## CAR-like soluble protein (Gm1123) in Mus musculus

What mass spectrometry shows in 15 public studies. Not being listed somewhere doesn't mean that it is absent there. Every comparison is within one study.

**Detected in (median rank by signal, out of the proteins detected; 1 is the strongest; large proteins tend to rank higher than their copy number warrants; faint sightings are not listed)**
small intestine epithelium  no. 1200 of 4900 (1 study)
large intestine  no. 1600 of 7300 (1 study)
intestine  no. 1700 of 6000 (4 studies, 1000 to 2900)
colonic mucus  no. 910 of 1500 (1 study)
intestinal epithelial cells  no. 2400 of 7300 (1 study)
colon  no. 1900 of 4100 (4 studies, 920 to 5200)
ileum  no. 2700 of 6100 (1 study)
small intestine  no. 2600 of 5200 (1 study)
distal colon  no. 2800 of 6000 (1 study)
proximal colon  no. 3200 of 5900 (1 study)
intestinal crypts  no. 2700 of 4100 (1 study)

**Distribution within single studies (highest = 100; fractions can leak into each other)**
large intestine 100, small intestine 53

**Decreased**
FFPE colon tissue of mice | DSS colitis vs untreated | 3.2x (n=3)
distal colon of mice | treated vs untreated | 1.6x (n=8)
intestinal epithelial cells isolated from the colon of mice | wild-type Citrobacter rodentium infection vs uninfected | 2.4x (n=2)